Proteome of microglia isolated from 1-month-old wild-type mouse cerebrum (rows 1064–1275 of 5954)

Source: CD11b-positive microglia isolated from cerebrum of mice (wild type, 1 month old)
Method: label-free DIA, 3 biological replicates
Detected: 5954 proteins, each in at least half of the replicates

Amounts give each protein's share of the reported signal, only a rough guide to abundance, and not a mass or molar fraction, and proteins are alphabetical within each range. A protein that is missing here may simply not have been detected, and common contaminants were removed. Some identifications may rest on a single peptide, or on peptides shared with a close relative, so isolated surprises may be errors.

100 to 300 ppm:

| symbol | protein id | protein |
| --- | --- | --- |
| Abi1 | Q8CBW3 | Abl interactor 1 |
| Acaa2 | Q8BWT1 | 3-ketoacyl-CoA thiolase, mitochondrial |
| Acadvl | P50544 | Very long-chain specific acyl-CoA dehydrogenase, mitochondrial |
| Aco1 | P28271 | Cytoplasmic aconitate hydratase |
| Acot1 | O55137 | Acyl-coenzyme A thioesterase 1 |
| Acot13 | Q9CQR4 | Acyl-coenzyme A thioesterase 13 |
| Acss1 | Q99NB1 | Acetyl-coenzyme A synthetase 2-like, mitochondrial |
| Acy1 | Q99JW2 | Aminoacylase-1 |
| Adam10 | O35598 | Disintegrin and metalloproteinase domain-containing protein 10 |
| Adap2 | Q8R2V5 | Arf-GAP with dual PH domain-containing protein 2 |
| Adprh | P54923 | ADP-ribosylhydrolase ARH1 |
| Adss2 | P46664 | Adenylosuccinate synthetase isozyme 2 |
| Ak3 | Q9WTP7 | GTP:AMP phosphotransferase AK3, mitochondrial |
| Aldoc | P05063 | Fructose-bisphosphate aldolase C |
| Amdhd2 | Q8JZV7 | N-acetylglucosamine-6-phosphate deacetylase |
| Ap1s2 | Q9DB50 | AP-1 complex subunit sigma-2 |
| Ap3d1 | O54774 | AP-3 complex subunit delta-1 |
| Apbb2 | Q9DBR4 | Amyloid beta precursor protein binding family B member 2 |
| Arf6 | P62331 | ADP-ribosylation factor 6 |
| Arhgef10l | A2AWP8 | Rho guanine nucleotide exchange factor 10-like protein |
| Arpc5l | Q9D898 | Actin-related protein 2/3 complex subunit 5-like protein |
| Asl | Q91YI0 | Argininosuccinate lyase |
| Atp8a1 | P70704 | Phospholipid-transporting ATPase IA |
| Bpnt1 | Q9Z0S1 | 3'(2'),5'-bisphosphate nucleotidase 1 |
| C1qbp | O35658 | Complement component 1 Q subcomponent-binding protein, mitochondrial |
| C1qc | Q02105 | Complement C1q subcomponent subunit C |
| Camk2a | P11798 | Calcium/calmodulin-dependent protein kinase type II subunit alpha |
| Casp3 | P70677 | Caspase-3 |
| Cat | P24270 | Catalase |
| Ccdc22 | Q9JIG7 | Coiled-coil domain-containing protein 22 |
| Ccdc60 | Q8C4J0 | Coiled-coil domain-containing protein 60 |
| Cd47 | Q61735 | Leukocyte surface antigen CD47 |
| Chchd3 | Q9CRB9 | MICOS complex subunit Mic19 |
| Chmp3 | Q9CQ10 | Charged multivesicular body protein 3 |
| Cisd2 | Q9CQB5 | CDGSH iron-sulfur domain-containing protein 2 |
| Clasp2 | Q8BRT1 | CLIP-associating protein 2 |
| Cltb | Q6IRU5 | Clathrin light chain B |
| Copb1 | Q9JIF7 | Coatomer subunit beta |
| Cops6 | O88545 | COP9 signalosome complex subunit 6 |
| Cpe | Q00493 | Carboxypeptidase E |
| Csnk2b | P67871 | Casein kinase II subunit beta |
| Cybc1 | Q3TYS2 | Cytochrome b-245 chaperone 1 |
| Cyth4 | Q80YW0 | Cytohesin-4 |
| Dcps | Q9DAR7 | m7GpppX diphosphatase |
| Ddb1 | Q3U1J4 | DNA damage-binding protein 1 |
| Diaph2 | O70566 | Protein diaphanous homolog 2 |
| Dock10 | Q8BZN6 | Dedicator of cytokinesis protein 10 |
| Dock8 | Q8C147 | Dedicator of cytokinesis protein 8 |
| Dync1li1 | Q8R1Q8 | Cytoplasmic dynein 1 light intermediate chain 1 |
| Dync1li2 | Q6PDL0 | Cytoplasmic dynein 1 light intermediate chain 2 |
| Eci1 | P42125 | Enoyl-CoA delta isomerase 1, mitochondrial |
| Ehd1 | Q9WVK4 | EH domain-containing protein 1 |
| Eif1 | P48024 | Eukaryotic translation initiation factor 1 |
| Eif3b | Q8JZQ9 | Eukaryotic translation initiation factor 3 subunit B |
| Eif3e | P60229 | Eukaryotic translation initiation factor 3 subunit E |
| Eif3l | Q8QZY1 | Eukaryotic translation initiation factor 3 subunit L |
| Eif4b | Q8BGD9 | Eukaryotic translation initiation factor 4B |
| Eif5a | P63242 | Eukaryotic translation initiation factor 5A-1 |
| Eloc | P83940 | Elongin-C |
| Eml4 | Q3UMY5 | Echinoderm microtubule-associated protein-like 4 |
| Engase | Q8BX80 | Cytosolic endo-beta-N-acetylglucosaminidase |
| Etfdh | Q921G7 | Electron transfer flavoprotein-ubiquinone oxidoreductase, mitochondrial |
| Farsa | Q8C0C7 | Phenylalanine--tRNA ligase alpha subunit |
| Farsb | Q9WUA2 | Phenylalanine--tRNA ligase beta subunit |
| Fbl | P35550 | rRNA 2'-O-methyltransferase fibrillarin |
| Fkbp15 | Q6P9Q6 | FK506-binding protein 15 |
| Fkbp3 | Q62446 | Peptidyl-prolyl cis-trans isomerase FKBP3 |
| Flna | Q8BTM8 | Filamin-A |
| Galk1 | Q9R0N0 | Galactokinase |
| Galk2 | Q68FH4 | N-acetylgalactosamine kinase |
| Galm | Q8K157 | Galactose mutarotase |
| Gmppb | Q8BTZ7 | Mannose-1-phosphate guanylyltransferase catalytic subunit beta |
| Gnpda2 | Q9CRC9 | Glucosamine-6-phosphate deaminase 2 |
| Gpsm3 | Q3U1Z5 | G-protein-signaling modulator 3 |
| Grhpr | Q91Z53 | Glyoxylate reductase/hydroxypyruvate reductase |
| Grk2 | Q99MK8 | Beta-adrenergic receptor kinase 1 |
| Hadh | Q61425 | Hydroxyacyl-coenzyme A dehydrogenase, mitochondrial |
| Haus8 | Q99L00 | HAUS augmin-like complex subunit 8 |
| Hdgfl3 | Q9JMG7 | Hepatoma-derived growth factor-related protein 3 |
| Hdhd2 | Q3UGR5 | Haloacid dehalogenase-like hydrolase domain-containing protein 2 |
| Hexa | P29416 | Beta-hexosaminidase subunit alpha |
| Icam1 | P13597 | Intercellular adhesion molecule 1 |
| Ifi35 | Q9D8C4 | Interferon-induced 35 kDa protein homolog |
| Ilf3 | Q9Z1X4 | Interleukin enhancer-binding factor 3 |
| Ipo7 | Q9EPL8 | Importin-7 |
| Isoc1 | Q91V64 | Isochorismatase domain-containing protein 1 |
| Ivns1abp | Q920Q8 | Influenza virus NS1A-binding protein homolog |
| Kbtbd11 | Q8BNW9 | Kelch repeat and BTB domain-containing protein 11 |
| Lactb2 | Q99KR3 | Endoribonuclease LACTB2 |
| Lgals1 | P16045 | Galectin-1 |
| Lman2 | Q9DBH5 | Vesicular integral-membrane protein VIP36 |
| Lpxn | Q99N69 | Leupaxin |
| Lsm6 | P62313 | U6 snRNA-associated Sm-like protein LSm6 |
| Lxn | P70202 | Latexin |
| Macf1 | Q9QXZ0 | Microtubule-actin cross-linking factor 1, isoforms 1/2/3/4 |
| Maoa | Q64133 | Amine oxidase [flavin-containing] A |
| Mat2b | Q99LB6 | Methionine adenosyltransferase 2 subunit beta |
| Mertk | Q60805 | Tyrosine-protein kinase Mer |
| Mesd | Q9ERE7 | LRP chaperone MESD |
| Mob4 | Q6PEB6 | MOB-like protein phocein |
| Mrpl32 | Q9DCI9 | Large ribosomal subunit protein bL32m |
| Mrpl43 | Q99N89 | Large ribosomal subunit protein mL43 |
| Mydgf | Q9CPT4 | Myeloid-derived growth factor |
| Mylk | Q6PDN3 | Myosin light chain kinase, smooth muscle |
| Myo1c | Q9WTI7 | Unconventional myosin-Ic |
| Nagk | Q9QZ08 | N-acetyl-D-glucosamine kinase |
| Napg | Q9CWZ7 | Gamma-soluble NSF attachment protein |
| Ndufab1 | Q9CR21 | Acyl carrier protein, mitochondrial |
| Ndufb5 | Q9CQH3 | NADH dehydrogenase [ubiquinone] 1 beta subcomplex subunit 5, mitochondrial |
| Ndufc2 | Q9CQ54 | NADH dehydrogenase [ubiquinone] 1 subunit C2 |
| Ndufs2 | Q91WD5 | NADH dehydrogenase [ubiquinone] iron-sulfur protein 2, mitochondrial |
| Ndufs3 | Q9DCT2 | NADH dehydrogenase [ubiquinone] iron-sulfur protein 3, mitochondrial |
| Ndufs5 | Q99LY9 | NADH dehydrogenase [ubiquinone] iron-sulfur protein 5 |
| Nherf1 | P70441 | Na(+)/H(+) exchange regulatory cofactor NHE-RF1 |
| Nipsnap3b | Q9CQE1 | Protein NipSnap homolog 3B |
| Nmt1 | O70310 | Glycylpeptide N-tetradecanoyltransferase 1 |
| Nptn | P97300 | Neuroplastin |
| Nt5c | Q9JM14 | 5'(3')-deoxyribonucleotidase, cytosolic type |
| Numbl | O08919 | Numb-like protein |
| Oat | P29758 | Ornithine aminotransferase, mitochondrial |
| Ociad1 | Q9CRD0 | OCIA domain-containing protein 1 |
| Osbp | Q3B7Z2 | Oxysterol-binding protein 1 |
| Oxsr1 | Q6P9R2 | Serine/threonine-protein kinase OSR1 |
| Pafah1b3 | Q61205 | Platelet-activating factor acetylhydrolase IB subunit alpha1 |
| Pc | Q05920 | Pyruvate carboxylase, mitochondrial |
| Pcmt1 | P23506 | Protein-L-isoaspartate(D-aspartate) O-methyltransferase |
| Pdap1 | Q3UHX2 | 28 kDa heat- and acid-stable phosphoprotein |
| Plcb3 | P51432 | 1-phosphatidylinositol 4,5-bisphosphate phosphodiesterase beta-3 |
| Ppa1 | Q9D819 | Inorganic pyrophosphatase |
| Ppid | Q9CR16 | Peptidyl-prolyl cis-trans isomerase D |
| Ppm1g | Q61074 | Protein phosphatase 1G |
| Ppp5c | Q60676 | Serine/threonine-protein phosphatase 5 |
| Psmb4 | P99026 | Proteasome subunit beta type-4 |
| Psmd5 | Q8BJY1 | 26S proteasome non-ATPase regulatory subunit 5 |
| Psmd6 | Q99JI4 | 26S proteasome non-ATPase regulatory subunit 6 |
| Psmd7 | P26516 | 26S proteasome non-ATPase regulatory subunit 7 |
| Ptma | P26350 | Prothymosin alpha |
| Ptp4a2 | O70274 | Protein tyrosine phosphatase type IVA 2 |
| Pts | Q9R1Z7 | 6-pyruvoyl tetrahydrobiopterin synthase |
| Qpctl | Q8BH73 | Glutaminyl-peptide cyclotransferase-like protein |
| Rab21 | P35282 | Ras-related protein Rab-21 |
| Rab31 | Q921E2 | Ras-related protein Rab-31 |
| Rab5a | Q9CQD1 | Ras-related protein Rab-5A |
| Rab6a | P35279 | Ras-related protein Rab-6A |
| Rad23a | P54726 | UV excision repair protein RAD23 homolog A |
| Raly | Q64012 | RNA-binding protein Raly |
| Rap2c | Q8BU31 | Ras-related protein Rap-2c |
| Rilpl1 | Q9JJC6 | RILP-like protein 1 |
| Rp2 | Q9EPK2 | Protein XRP2 |
| Rpl19 | P84099 | Large ribosomal subunit protein eL19 |
| Rpl21 | O09167 | Large ribosomal subunit protein eL21 |
| Rpl28 | P41105 | Large ribosomal subunit protein eL28 |
| Rpl35a | O55142 | Large ribosomal subunit protein eL33 |
| Rpl36a | P83882 | Large ribosomal subunit protein eL42 |
| Rps27 | Q6ZWU9 | Small ribosomal subunit protein eS27 |
| Rtn1 | Q8K0T0 | Reticulon-1 |
| Ruvbl2 | Q9WTM5 | RuvB-like 2 |
| Sae1 | Q9R1T2 | SUMO-activating enzyme subunit 1 |
| Safb2 | Q80YR5 | Scaffold attachment factor B2 |
| Samm50 | Q8BGH2 | Sorting and assembly machinery component 50 homolog |
| Scamp5 | Q9JKD3 | Secretory carrier-associated membrane protein 5 |
| Sec13 | Q9D1M0 | Protein SEC13 homolog |
| Sec31a | Q3UPL0 | Protein transport protein Sec31A |
| Sec61a1 | P61620 | Protein transport protein Sec61 subunit alpha isoform 1 |
| Selenbp1 | P17563 | Methanethiol oxidase |
| Selenok | Q9JLJ1 | Selenoprotein K |
| Sephs1 | Q8BH69 | Selenide, water dikinase 1 |
| Septin2 | P42208 | Septin-2 |
| Sf3b1 | Q99NB9 | Splicing factor 3B subunit 1 |
| Sfxn5 | Q925N0 | Sideroflexin-5 |
| Sgta | Q8BJU0 | Small glutamine-rich tetratricopeptide repeat-containing protein alpha |
| Sipa1 | P46062 | Signal-induced proliferation-associated protein 1 |
| Slc12a2 | P55012 | Solute carrier family 12 member 2 |
| Slmap | Q3URD3 | Sarcolemmal membrane-associated protein |
| Snrpf | P62307 | Small nuclear ribonucleoprotein F |
| Snrpg | P62309 | Small nuclear ribonucleoprotein G |
| Snx17 | Q8BVL3 | Sorting nexin-17 |
| Snx18 | Q91ZR2 | Sorting nexin-18 |
| Spr | Q64105 | Sepiapterin reductase |
| Srsf9 | Q9D0B0 | Serine/arginine-rich splicing factor 9 |
| Stag2 | O35638 | Cohesin subunit SA-2 |
| Stk24 | Q99KH8 | Serine/threonine-protein kinase 24 |
| Sugt1 | Q9CX34 | Protein SGT1 homolog |
| Swap70 | Q6A028 | Switch-associated protein 70 |
| Syk | P48025 | Tyrosine-protein kinase SYK |
| Syp | Q62277 | Synaptophysin |
| Tapbp | Q9R233 | Tapasin |
| Tars1 | Q9D0R2 | Threonine--tRNA ligase 1, cytoplasmic |
| Thnsl1 | Q8BH55 | Threonine synthase-like 1 |
| Timm13 | P62075 | Mitochondrial import inner membrane translocase subunit Tim13 |
| Tmed9 | Q99KF1 | Transmembrane emp24 domain-containing protein 9 |
| Tmem43 | Q9DBS1 | Transmembrane protein 43 |
| Tmx1 | Q8VBT0 | Thioredoxin-related transmembrane protein 1 |
| Tnpo1 | Q8BFY9 | Transportin-1 |
| Tns3 | Q5SSZ5 | Tensin-3 |
| Tomm70 | Q9CZW5 | Mitochondrial import receptor subunit TOM70 |
| Tsg101 | Q61187 | Tumor susceptibility gene 101 protein |
| Ttf2 | Q5NC05 | Transcription termination factor 2 |
| Txn | P10639 | Thioredoxin |
| Txnrd1 | Q9JMH6 | Thioredoxin reductase 1, cytoplasmic |
| Uba5 | Q8VE47 | Ubiquitin-like modifier-activating enzyme 5 |
| Uchl3 | Q9JKB1 | Ubiquitin carboxyl-terminal hydrolase isozyme L3 |
| Ufc1 | Q9CR09 | Ubiquitin-fold modifier-conjugating enzyme 1 |
| Ufd1 | P70362 | Ubiquitin recognition factor in ER-associated degradation protein 1 |
| Usp39 | Q3TIX9 | Ubiquitin carboxyl-terminal hydrolase 39 |
| Vamp3 | P63024 | Vesicle-associated membrane protein 3 |
| Vbp1 | P61759 | Prefoldin subunit 3 |
| Vma21 | Q78T54 | Vacuolar ATPase assembly integral membrane protein Vma21 |
| Vps26b | Q8C0E2 | Vacuolar protein sorting-associated protein 26B |
| Was | P70315 | Actin nucleation-promoting factor WAS |
| Wipf1 | Q8K1I7 | WAS/WASL-interacting protein family member 1 |
| Xpnpep1 | Q6P1B1 | Xaa-Pro aminopeptidase 1 |